# Protein content of the epidermis from human skin equivalents built with N/TERT keratinocytes (1 to 406 of 3658)

Wild-type N/TERT keratinocytes, an immortalized human keratinocyte line, were seeded onto a dermal equivalent of collagen populated with fibroblasts. They were raised to the air-liquid interface for two weeks to form a stratified, cornifying epidermis, which was then dissected off for protein analysis. These are the control skin equivalents from a study of MPLKIP, the gene mutated in one form of the brittle-hair disorder trichothiodystrophy.

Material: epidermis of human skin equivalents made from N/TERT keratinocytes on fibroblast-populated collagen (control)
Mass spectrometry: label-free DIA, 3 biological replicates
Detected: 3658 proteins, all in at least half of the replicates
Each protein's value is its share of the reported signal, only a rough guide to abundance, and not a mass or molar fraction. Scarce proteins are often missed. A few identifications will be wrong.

Keratin, type I cytoskeletal 10 (KRT10): 96000 ppm; Keratin, type II cytoskeletal 6B (KRT6B/KRT6A/KRT6C): 67000 ppm; Keratin, type I cytoskeletal 14 (KRT14): 52000 ppm; Keratin, type II cytoskeletal 5 (KRT5): 48000 ppm; Galectin-7 (LGALS7): 35000 ppm; Keratin, type II cytoskeletal 1 (KRT1): 35000 ppm; Keratin, type II cytoskeletal 6A (KRT6A): 33000 ppm; Keratin, type I cytoskeletal 16 (KRT16): 24000 ppm; Heat shock protein beta-1 (HSPB1): 24000 ppm; Keratin, type I cytoskeletal 17 (KRT17): 18000 ppm; Keratin, type II cytoskeletal 3 (KRT3/KRT6B/KRT6A/…): 16000 ppm; 14-3-3 protein sigma (SFN): 12000 ppm; Actin, cytoplasmic 1 (ACTB/ACTG1): 8000 ppm.
Protein S100-A2 (S100A2): 7800 ppm; Protein S100-A7 (S100A7/S100A7A): 6800 ppm; Histone H2B type 1-M (H2BC14/H2BC12L/H2BC21/…): 6700 ppm; Protein S100-A9 (S100A9): 6500 ppm; Glyceraldehyde-3-phosphate dehydrogenase (GAPDH): 6400 ppm; Calmodulin-like protein 5 (CALML5): 6300 ppm; Keratin, type II cytoskeletal 4 (KRT4): 6100 ppm; Protein S100-A8 (S100A8): 5900 ppm; Profilin-1 (PFN1): 5900 ppm; Glutathione S-transferase P (GSTP1): 5300 ppm; Pyruvate kinase PKM (PKM): 5000 ppm; Desmoplakin (DSP): 4900 ppm; Annexin A2 (ANXA2/ANXA2P2): 4900 ppm.
Alpha-enolase (ENO1): 4700 ppm; Serpin B5 (SERPINB5): 4600 ppm; Histone H4 (H4C1): 4100 ppm; POTE ankyrin domain family member E (POTEE/ACTB/ACTG1/…): 4000 ppm; Plakophilin-1 (PKP1): 3900 ppm; Peptidyl-prolyl cis-trans isomerase H (PPIH): 3900 ppm; Protein S100-A10 (S100A10): 3200 ppm; Peptidyl-prolyl cis-trans isomerase A (PPIA): 3000 ppm; Junction plakoglobin (JUP): 3000 ppm; Actin, cytoplasmic 2 (ACTG1): 2900 ppm; Protein S100-A11 (S100A11): 2800 ppm; Cystatin-A (CSTA): 2600 ppm; Cofilin-1 (CFL1): 2600 ppm.
Tubulin beta chain (TUBB): 2500 ppm; Thioredoxin (TXN): 2500 ppm; Histone H3.3 (H3-3A/H3-7/H3C1/…): 2400 ppm; Macrophage migration inhibitory factor (MIF): 2300 ppm; Keratin, type I cytoskeletal 19 (KRT19/KRT14): 2100 ppm; Peroxiredoxin-1 (PRDX1): 2000 ppm; Cornifin-A (SPRR1A): 2000 ppm; L-lactate dehydrogenase A chain (LDHA): 1900 ppm; Phosphoglycerate kinase 1 (PGK1): 1800 ppm; Elongation factor 2 (EEF2): 1800 ppm; Heat shock protein HSP 90-beta (HSP90AB1): 1800 ppm; Heterogeneous nuclear ribonucleoprotein K (HNRNPK): 1800 ppm; 14-3-3 protein epsilon (YWHAE): 1800 ppm.
Tubulin alpha-4A chain (TUBA4A): 1800 ppm; Tubulin alpha-8 chain (TUBA8/TUBA4A/TUBA3E/…): 1800 ppm; Keratin, type II cytoskeletal 2 oral (KRT76): 1700 ppm; Prelamin-A/C (LMNA): 1700 ppm; Tenascin (TNC): 1700 ppm; Elongation factor 1-alpha 1 (EEF1A1/EEF1A1P5): 1700 ppm; Caspase-14 (CASP14): 1700 ppm; Thrombospondin-1 (THBS1): 1700 ppm; Fatty acid-binding protein 5 (FABP5): 1700 ppm; Destrin (DSTN): 1600 ppm; Acyl-CoA-binding protein (DBI): 1600 ppm; Vimentin (VIM): 1600 ppm; Galectin-1 (LGALS1): 1600 ppm.
Aldo-keto reductase family 1 member B10 (AKR1B10): 1500 ppm; Triosephosphate isomerase (TPI1): 1500 ppm; Elafin (PI3): 1500 ppm; Heat shock 70 kDa protein 1B (HSPA1B/HSPA1A): 1500 ppm; Transketolase (TKT): 1400 ppm; Small ribosomal subunit protein eS25 (RPS25): 1400 ppm; Eukaryotic translation initiation factor 5A-2 (EIF5A2/EIF5A/EIF5AL1): 1400 ppm; Small ribosomal subunit protein eS28 (RPS28): 1400 ppm; Heterogeneous nuclear ribonucleoproteins A2/B1 (HNRNPA2B1): 1400 ppm; Transgelin-2 (TAGLN2): 1400 ppm; Large ribosomal subunit protein P2 (RPLP2): 1400 ppm; Annexin A1 (ANXA1): 1300 ppm; Cystatin-B (CSTB): 1300 ppm.
Protein S100-A16 (S100A16): 1300 ppm; Myosin-9 (MYH9): 1300 ppm; Small ribosomal subunit protein uS3 (RPS3): 1300 ppm; Heterogeneous nuclear ribonucleoprotein A1-like 3 (HNRNPA1L3/HNRNPA1L2/HNRNPA1): 1300 ppm; 14-3-3 protein beta/alpha (YWHAB): 1300 ppm; Keratinocyte differentiation-associated protein (KRTDAP): 1200 ppm; ATP synthase F(1) complex subunit beta, mitochondrial (ATP5F1B): 1200 ppm; Serpin B3 (SERPINB3): 1200 ppm; Keratin, type I cytoskeletal 15 (KRT15): 1200 ppm; Calreticulin (CALR): 1200 ppm; Nucleoside diphosphate kinase A (NME1/NME2P1/NME2): 1200 ppm; Peroxiredoxin-5, mitochondrial (PRDX5): 1200 ppm; Small ribosomal subunit protein eS12 (RPS12): 1100 ppm.
Peroxiredoxin-6 (PRDX6): 1100 ppm; Filamin-A (FLNA): 1100 ppm; Neuroblast differentiation-associated protein AHNAK (AHNAK): 1100 ppm; Small ribosomal subunit protein uS11 (RPS14): 1100 ppm; Small ribosomal subunit protein eS10 (RPS10): 1100 ppm; Galectin-3 (LGALS3): 1000 ppm; Annexin A5 (ANXA5): 1000 ppm; Large ribosomal subunit protein uL14 (RPL23): 1000 ppm; Small ribosomal subunit protein uS2 (RPSA/RPSA2): 1000 ppm; Myosin light polypeptide 6 (MYL6/MYL6B): 1000 ppm; Small ribosomal subunit protein eS7 (RPS7): 1000 ppm; Carbonic anhydrase 2 (CA2): 1000 ppm; Serpin B4 (SERPINB4/SERPINB3): 1000 ppm.
Decorin (DCN): 1000 ppm; Tripartite motif-containing protein 29 (TRIM29): 1000 ppm; Transitional endoplasmic reticulum ATPase (VCP): 1000 ppm; Peptidyl-prolyl cis-trans isomerase B (PPIB): 1000 ppm; Filamin-C (FLNC/FLNB/FLNA): 990 ppm; Cytochrome c (CYCS): 980 ppm; Fascin (FSCN1): 970 ppm; Tropomyosin beta chain (TPM2/TPM1/TPM3/…): 960 ppm; Keratin, type II cytoskeletal 79 (KRT79): 940 ppm; Phosphoglycerate mutase 1 (PGAM1): 940 ppm; Large ribosomal subunit protein P1 (RPLP1): 930 ppm; Chloride intracellular channel protein 1 (CLIC1): 930 ppm; Calmodulin-like protein 3 (CALML3): 930 ppm.
10 kDa heat shock protein, mitochondrial (HSPE1): 920 ppm; 14-3-3 protein gamma (YWHAG): 920 ppm; Cellular retinoic acid-binding protein 2 (CRABP2): 910 ppm; Keratin, type I cytoskeletal 13 (KRT13): 900 ppm; 14-3-3 protein zeta/delta (YWHAZ): 880 ppm; Large ribosomal subunit protein uL23 (RPL23A): 870 ppm; Large ribosomal subunit protein uL5 (RPL11): 870 ppm; ATP synthase F(1) complex subunit alpha, mitochondrial (ATP5F1A): 850 ppm; Small ribosomal subunit protein eS4, X isoform (RPS4X): 850 ppm; Cathepsin D (CTSD): 850 ppm; Heterogeneous nuclear ribonucleoprotein A3 (HNRNPA3): 840 ppm; Elongation factor 1-gamma (EEF1G): 840 ppm; Putative heat shock protein HSP 90-alpha A5 (HSP90AA5P/HSP90AB1/HSP90AA1/…): 840 ppm.
Heterogeneous nuclear ribonucleoproteins C1/C2 (HNRNPC): 830 ppm; Large ribosomal subunit protein eL22 (RPL22): 830 ppm; Heat shock protein HSP 90-alpha (HSP90AA1): 830 ppm; Malate dehydrogenase, mitochondrial (MDH2): 830 ppm; Ribonuclease inhibitor (RNH1): 820 ppm; GTP-binding nuclear protein Ran (RAN): 820 ppm; Keratin, type II cytoskeletal 1b (KRT77): 810 ppm; Phosphatidylethanolamine-binding protein 1 (PEBP1): 810 ppm; Fibronectin (FN1): 810 ppm; Small proline-rich protein 2G (SPRR2G): 810 ppm; F-actin-capping protein subunit alpha-1 (CAPZA1): 800 ppm; L-lactate dehydrogenase B chain (LDHB): 800 ppm; Aldo-keto reductase family 1 member B15 (AKR1B15/AKR1B10): 800 ppm.
Myosin regulatory light chain 12A (MYL12A/MYL12B): 800 ppm; Protein disulfide-isomerase (P4HB): 790 ppm; Aladin (AAAS): 790 ppm; Endoplasmic reticulum chaperone BiP (HSPA5): 770 ppm; Phosphoglycerate kinase 2 (PGK2/PGK1): 770 ppm; Superoxide dismutase [Cu-Zn] (SOD1): 770 ppm; Dermokine (DMKN): 770 ppm; Poly(rC)-binding protein 1 (PCBP1): 760 ppm; Nucleophosmin (NPM1): 760 ppm; Interleukin-18 (IL18): 760 ppm; Microtubule-associated protein 4 (MAP4): 760 ppm; Lumican (LUM): 740 ppm; Tubulin beta-2A chain (TUBB2A/TUBB2B): 730 ppm.
Alpha-actinin-4 (ACTN4): 730 ppm; Malate dehydrogenase, cytoplasmic (MDH1): 720 ppm; Protein disulfide-isomerase A6 (PDIA6): 720 ppm; Heterogeneous nuclear ribonucleoprotein U (HNRNPU): 710 ppm; Protein SETSIP (SETSIP/SET): 700 ppm; Nucleolin (NCL): 700 ppm; Retroviral-like aspartic protease 1 (ASPRV1): 700 ppm; Spectrin alpha chain, non-erythrocytic 1 (SPTAN1): 690 ppm; Fatty acid synthase (FASN): 690 ppm; Plakophilin-3 (PKP3): 690 ppm; Protein S100-A14 (S100A14): 690 ppm; Plastin-3 (PLS3): 680 ppm; Desmoglein-1 (DSG1): 680 ppm.
Protein S100-P (S100P): 680 ppm; Moesin (MSN): 680 ppm; Alpha-2-macroglobulin-like protein 1 (A2ML1): 670 ppm; Epiplakin (EPPK1): 660 ppm; Filamin-B (FLNB): 660 ppm; Annexin A8-like protein 1 (ANXA8L1/ANXA8): 660 ppm; Tropomyosin alpha-3 chain (TPM3): 650 ppm; Large ribosomal subunit protein uL1 (RPL10A): 650 ppm; Fibromodulin (FMOD): 640 ppm; Transforming growth factor-beta-induced protein ig-h3 (TGFBI): 640 ppm; Ezrin (EZR): 640 ppm; Small ribosomal subunit protein RACK1 (RACK1): 630 ppm; Small ribosomal subunit protein uS8 (RPS15A): 630 ppm.
Gelsolin (GSN): 620 ppm; Eukaryotic translation initiation factor 5A-1 (EIF5A): 620 ppm; Elongation factor 1-beta (EEF1B2): 610 ppm; SERPINE1 mRNA-binding protein 1 (SERBP1): 610 ppm; Small ribosomal subunit protein uS5 (RPS2): 610 ppm; Large ribosomal subunit protein uL6 (RPL9): 610 ppm; Small ribosomal subunit protein uS9 (RPS16): 610 ppm; Large ribosomal subunit protein uL10 (RPLP0/RPLP0P6): 610 ppm; Collagen alpha-2(VI) chain (COL6A2): 610 ppm; Mitochondrial fission 1 protein (FIS1): 600 ppm; Large ribosomal subunit protein uL11 (RPL12): 600 ppm; Protein POF1B (POF1B): 600 ppm; Loricrin (LORICRIN): 590 ppm.
Corneodesmosin (CDSN): 590 ppm; Large ribosomal subunit protein eL31 (RPL31): 590 ppm; Heat shock cognate 71 kDa protein (HSPA8): 580 ppm; Protein disulfide-isomerase A3 (PDIA3): 580 ppm; Apoptosis-associated speck-like protein containing a CARD (PYCARD): 580 ppm; Large ribosomal subunit protein eL8 (RPL7A): 580 ppm; Endoplasmin (HSP90B1): 580 ppm; Phenylalanine--tRNA ligase beta subunit (FARSB): 580 ppm; 60 kDa heat shock protein, mitochondrial (HSPD1): 580 ppm; Parkinson disease protein 7 (PARK7): 580 ppm; T-complex protein 1 subunit delta (CCT4): 570 ppm; Heterogeneous nuclear ribonucleoprotein D0 (HNRNPD): 570 ppm; Actin-related protein 2 (ACTR2): 570 ppm.
SH3 domain-binding glutamic acid-rich-like protein 3 (SH3BGRL3): 570 ppm; Protein S100-A6 (S100A6): 560 ppm; Clathrin heavy chain 1 (CLTC): 550 ppm; Ubiquitin-like modifier-activating enzyme 1 (UBA1): 550 ppm; 14-3-3 protein theta (YWHAQ): 550 ppm; Actin-related protein 3 (ACTR3): 540 ppm; Small ribosomal subunit protein uS17 (RPS11): 540 ppm; Proteasome activator complex subunit 1 (PSME1): 540 ppm; Perilipin-3 (PLIN3): 530 ppm; Adenine phosphoribosyltransferase (APRT): 530 ppm; X-ray repair cross-complementing protein 6 (XRCC6): 530 ppm; Thymidine phosphorylase (TYMP): 530 ppm; Aldehyde dehydrogenase family 3 member A2 (ALDH3A2): 520 ppm.
Large ribosomal subunit protein uL18 (RPL5): 510 ppm; Lactoylglutathione lyase (GLO1): 510 ppm; Actin, aortic smooth muscle (ACTA2/ACTA1/ACTG2/…): 510 ppm; Large ribosomal subunit protein eL33 (RPL35A): 500 ppm; Large ribosomal subunit protein eL27 (RPL27): 490 ppm; Transaldolase (TALDO1): 490 ppm; Cytochrome c oxidase subunit 5B, mitochondrial (COX5B): 490 ppm; Putative nucleoside diphosphate kinase (NME2P1/NME2): 480 ppm; Desmoglein-3 (DSG3): 480 ppm; Peroxiredoxin-2 (PRDX2): 480 ppm; PDZ and LIM domain protein 1 (PDLIM1): 480 ppm; Rab GDP dissociation inhibitor beta (GDI2): 470 ppm; Gamma-glutamylcyclotransferase (GGCT): 470 ppm.
Creatine kinase U-type, mitochondrial (CKMT1A): 460 ppm; Suprabasin (SBSN): 460 ppm; Adenylyl cyclase-associated protein 1 (CAP1): 460 ppm; Small ribosomal subunit protein eS21 (RPS21): 460 ppm; Ubiquitin-like FUBI-ribosomal protein eS30 fusion protein (FAU): 450 ppm; Serine protease HTRA1 (HTRA1): 450 ppm; Collagen alpha-3(VI) chain (COL6A3): 450 ppm; Carbonyl reductase [NADPH] 1 (CBR1): 450 ppm; Small ribosomal subunit protein eS24 (RPS24): 440 ppm; Proliferation-associated protein 2G4 (PA2G4): 440 ppm; F-actin-capping protein subunit beta (CAPZB): 440 ppm; Adenosylhomocysteinase (AHCY): 430 ppm; ADP/ATP translocase 2 (SLC25A5): 430 ppm.
Annexin A4 (ANXA4): 430 ppm; High mobility group protein B1-like 1 (HMGB1P1/HMGB1): 430 ppm; T-complex protein 1 subunit beta (CCT2): 430 ppm; T-complex protein 1 subunit gamma (CCT3): 430 ppm; Small ribosomal subunit protein uS13 (RPS18): 430 ppm; Small ribosomal subunit protein uS15 (RPS13): 430 ppm; Collagen alpha-1(VI) chain (COL6A1): 420 ppm; Small ribosomal subunit protein uS4 (RPS9): 420 ppm; Stalled ribosome sensor GCN1 (GCN1): 420 ppm; Small ribosomal subunit protein uS19 (RPS15): 420 ppm; Fructose-bisphosphate aldolase A (ALDOA): 420 ppm; Serine--tRNA ligase, cytoplasmic (SARS1): 410 ppm; Stress-70 protein, mitochondrial (HSPA9): 410 ppm.
Zinc-alpha-2-glycoprotein (AZGP1): 410 ppm; Calpain-1 catalytic subunit (CAPN1): 410 ppm; Cytosolic non-specific dipeptidase (CNDP2): 410 ppm; Large ribosomal subunit protein eL14 (RPL14): 400 ppm; T-complex protein 1 subunit alpha (TCP1): 400 ppm; Hepatoma-derived growth factor (HDGF): 400 ppm; Adenosine 5'-monophosphoramidase HINT1 (HINT1): 400 ppm; T-complex protein 1 subunit epsilon (CCT5): 400 ppm; Eukaryotic translation initiation factor 6 (EIF6): 400 ppm; Serine/arginine-rich splicing factor 1 (SRSF1): 400 ppm; Small ribosomal subunit protein eS19 (RPS19): 390 ppm; Actin-related protein 2/3 complex subunit 4 (ARPC4): 390 ppm; Nascent polypeptide-associated complex subunit alpha, muscle-specific form (NACA): 390 ppm.
Small ribosomal subunit protein eS17 (RPS17): 390 ppm; Small ribosomal subunit protein uS12 (RPS23): 380 ppm; Elongation factor Tu, mitochondrial (TUFM): 380 ppm; Large ribosomal subunit protein uL22 (RPL17): 380 ppm; Ras GTPase-activating-like protein IQGAP1 (IQGAP1): 380 ppm; Small ribosomal subunit protein uS7 (RPS5): 380 ppm; Small ribosomal subunit protein uS10 (RPS20): 380 ppm; Trifunctional enzyme subunit alpha, mitochondrial (HADHA): 380 ppm; Cystatin-M (CST6): 380 ppm; Large ribosomal subunit protein uL15 (RPL27A): 380 ppm; Alpha-actinin-1 (ACTN1): 380 ppm; Large ribosomal subunit protein eL13 (RPL13): 370 ppm; Chloride intracellular channel protein 3 (CLIC3): 370 ppm.
Desmocollin-1 (DSC1): 370 ppm; Reticulon-4 (RTN4): 370 ppm; Ras-related protein Rab-11A (RAB11A/RAB11B): 360 ppm; Myristoylated alanine-rich C-kinase substrate (MARCKS): 360 ppm; Tropomyosin alpha-4 chain (TPM4): 360 ppm; Programmed cell death 6-interacting protein (PDCD6IP): 360 ppm; 6-phosphogluconate dehydrogenase, decarboxylating (PGD): 360 ppm; Sulfotransferase 2B1 (SULT2B1): 360 ppm; Barrier-to-autointegration factor (BANF1): 360 ppm; Collagen alpha-1(XII) chain (COL12A1): 360 ppm; Aspartate aminotransferase, mitochondrial (GOT2): 360 ppm; Keratin, type I cytoskeletal 18 (KRT18): 360 ppm; Splicing factor, proline- and glutamine-rich (SFPQ): 360 ppm.
Prohibitin 1 (PHB1): 350 ppm; Serpin H1 (SERPINH1): 350 ppm; Src substrate cortactin (CTTN): 350 ppm; Periostin (POSTN): 350 ppm; Small ribosomal subunit protein eS8 (RPS8): 350 ppm; Stress-induced-phosphoprotein 1 (STIP1): 350 ppm; Protein AHNAK2 (AHNAK2): 350 ppm; T-complex protein 1 subunit zeta (CCT6A): 350 ppm; Tubulin beta-6 chain (TUBB6): 340 ppm; Tumor protein D54 (TPD52L2): 340 ppm; S-formylglutathione hydrolase (ESD): 340 ppm; Plectin (PLEC): 340 ppm; Putative heat shock protein HSP 90-beta 2 (HSP90AB2P/HSP90AB1): 340 ppm.
Heterogeneous nuclear ribonucleoprotein D-like (HNRNPDL): 340 ppm; 3-hydroxyacyl-CoA dehydrogenase type-2 (HSD17B10): 340 ppm; Large ribosomal subunit protein eL32 (RPL32): 340 ppm; Periplakin (PPL): 330 ppm; Proteasome subunit beta type-4 (PSMB4): 330 ppm; Serine/threonine-protein phosphatase 2A 65 kDa regulatory subunit A alpha isoform (PPP2R1A): 330 ppm; Inorganic pyrophosphatase (PPA1): 330 ppm; Non-selective voltage-gated ion channel VDAC2 (VDAC2): 330 ppm; Serpin B13 (SERPINB13): 330 ppm; WD repeat-containing protein 1 (WDR1): 330 ppm; Electron transfer flavoprotein subunit alpha, mitochondrial (ETFA): 330 ppm; Glycogen phosphorylase, liver form (PYGL): 330 ppm; T-complex protein 1 subunit theta (CCT8): 330 ppm.
Vinculin (VCL): 330 ppm; Programmed cell death protein 4 (PDCD4): 320 ppm; Dynein light chain 1, cytoplasmic (DYNLL1/DYNLL2): 320 ppm; Serine/threonine-protein phosphatase 2A catalytic subunit alpha isoform (PPP2CA/PPP2CB): 320 ppm; T-complex protein 1 subunit eta (CCT7): 320 ppm; Large ribosomal subunit protein uL16 (RPL10): 320 ppm; Ladinin-1 (LAD1): 320 ppm; Heat shock 70 kDa protein 4 (HSPA4): 320 ppm; Biglycan (BGN): 320 ppm; Desmocollin-3 (DSC3): 320 ppm; Putative ubiquitin-conjugating enzyme E2 N-like (UBE2NL/UBE2N): 320 ppm; Non-selective voltage-gated ion channel VDAC1 (VDAC1): 310 ppm; Envoplakin (EVPL): 310 ppm.
ATP-citrate synthase (ACLY): 310 ppm; Myosin-11 (MYH11/MYH9): 310 ppm; Heterogeneous nuclear ribonucleoprotein A/B (HNRNPAB): 310 ppm; Proteasome subunit beta type-1 (PSMB1): 310 ppm; Heterogeneous nuclear ribonucleoprotein Q (SYNCRIP): 310 ppm; Proteasome subunit alpha type-1 (PSMA1): 310 ppm; Shootin-1 (SHTN1): 300 ppm; Transcription intermediary factor 1-beta (TRIM28): 300 ppm; Interleukin enhancer-binding factor 3 (ILF3): 300 ppm; Glutathione S-transferase omega-1 (GSTO1): 300 ppm; D-3-phosphoglycerate dehydrogenase (PHGDH): 300 ppm; Trifunctional enzyme subunit beta, mitochondrial (HADHB): 300 ppm; Major vault protein (MVP): 300 ppm.
Eukaryotic initiation factor 4A-I (EIF4A1): 300 ppm; Thioredoxin domain-containing protein 17 (TXNDC17): 300 ppm; 6-phosphogluconolactonase (PGLS): 300 ppm; Prosaposin (PSAP): 300 ppm; Glycogen phosphorylase, brain form (PYGB): 290 ppm; Proteasome subunit alpha type-7 (PSMA7): 290 ppm; Caspase recruitment domain-containing protein 18 (CARD18): 290 ppm; Isocitrate dehydrogenase [NADP] cytoplasmic (IDH1): 290 ppm; Myotrophin (MTPN): 290 ppm; Large ribosomal subunit protein uL3 (RPL3): 290 ppm; Heterogeneous nuclear ribonucleoprotein F (HNRNPF): 290 ppm; Sorbitol dehydrogenase (SORD): 290 ppm; Rho GDP-dissociation inhibitor 1 (ARHGDIA): 290 ppm.
ATP synthase F(1) complex subunit gamma, mitochondrial (ATP5F1C): 290 ppm; Heterogeneous nuclear ribonucleoprotein M (HNRNPM): 290 ppm; Ubiquitin carboxyl-terminal hydrolase 5 (USP5): 290 ppm; Spliceosome RNA helicase DDX39B (DDX39B/DDX39A): 280 ppm; Purine nucleoside phosphorylase (PNP): 280 ppm; Actin-related protein 2/3 complex subunit 5-like protein (ARPC5L): 280 ppm; Thioredoxin-dependent peroxide reductase, mitochondrial (PRDX3): 280 ppm; Adapter SH3BGRL (SH3BGRL): 280 ppm; Prohibitin-2 (PHB2): 280 ppm; Fructose-bisphosphate aldolase C (ALDOC): 280 ppm; X-ray repair cross-complementing protein 5 (XRCC5): 280 ppm; Activated RNA polymerase II transcriptional coactivator p15 (SUB1): 280 ppm; Proteasome subunit beta type-2 (PSMB2): 280 ppm.
Actin-related protein 2/3 complex subunit 2 (ARPC2): 270 ppm; Acetyl-CoA acetyltransferase, cytosolic (ACAT2): 270 ppm; 14 kDa phosphohistidine phosphatase (PHPT1): 270 ppm; Cytochrome c oxidase subunit 5A, mitochondrial (COX5A): 270 ppm; Ganglioside GM2 activator (GM2A): 270 ppm; Proteasome subunit beta type-3 (PSMB3): 270 ppm; Inosine-5'-monophosphate dehydrogenase 2 (IMPDH2): 270 ppm; Peptidyl-prolyl cis-trans isomerase FKBP5 (FKBP5): 270 ppm; Heterogeneous nuclear ribonucleoprotein A0 (HNRNPA0): 260 ppm; V-type proton ATPase catalytic subunit A (ATP6V1A): 260 ppm; Beta-catenin-interacting protein 1 (CTNNBIP1): 260 ppm; Proteasome subunit beta type-6 (PSMB6): 260 ppm; Actin-related protein 3B (ACTR3B/ACTR3/ACTR3C): 260 ppm.
Small ribosomal subunit protein eS26 (RPS26/RPS26P11): 260 ppm; Glutaredoxin-1 (GLRX): 260 ppm; Protein Wiz (WIZ): 260 ppm; Proteasome subunit alpha type-3 (PSMA3): 260 ppm; Macrophage-capping protein (CAPG): 260 ppm; Phosphopentomutase (PGM2): 260 ppm; 4-trimethylaminobutyraldehyde dehydrogenase (ALDH9A1): 260 ppm; Neutral alpha-glucosidase AB (GANAB): 260 ppm; Leukotriene A-4 hydrolase (LTA4H): 260 ppm; Cullin-associated NEDD8-dissociated protein 1 (CAND1): 260 ppm; UV excision repair protein RAD23 homolog B (RAD23B): 250 ppm; Platelet-activating factor acetylhydrolase IB subunit alpha2 (PAFAH1B2): 250 ppm; Clathrin heavy chain 2 (CLTCL1/CLTC): 250 ppm.
Eukaryotic translation initiation factor 3 subunit B (EIF3B): 250 ppm; Staphylococcal nuclease domain-containing protein 1 (SND1): 250 ppm; Bleomycin hydrolase (BLMH): 250 ppm.

The most abundant proteins are keratins: basal-layer KRT5 and KRT14, suprabasal differentiation keratins KRT10 and KRT1, and KRT6, KRT16 and KRT17, which mark activated or wound-like epidermis and are typical of cultured skin models. Inflammation-associated S100A7, S100A8 and S100A9 are also prominent. The three replicates are separate skin equivalents built from the same immortalized keratinocyte line, not from different individuals.